== Homo sapiens SETD4, SET domain-containing protein 4 ==

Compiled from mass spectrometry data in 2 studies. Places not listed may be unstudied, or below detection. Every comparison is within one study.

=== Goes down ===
chronic heat stress 39 °C for 1 day vs 37 °C, wild type [human HEK293T cells]: 1.8x (n=3)
chronic heat stress 39 °C for 4 days vs 37 °C, wild type [human HEK293T cells]: 2.9x (n=3)
chronic heat stress 39 °C for 1 day vs 37 °C, Hsp90α knockout [human HEK293T cells]: 2.4x (n=3)
chronic heat stress 39 °C for 4 days vs 37 °C, Hsp90α knockout [human HEK293T cells]: 8x (n=3); this study has 2 more such comparisons
narciclasine (24 h) vs DMSO [human HMC3 microglial cells]: 1.9x (n=3)
Torin2 (24 h) vs DMSO [human HMC3 microglial cells]: 1.5x (n=3)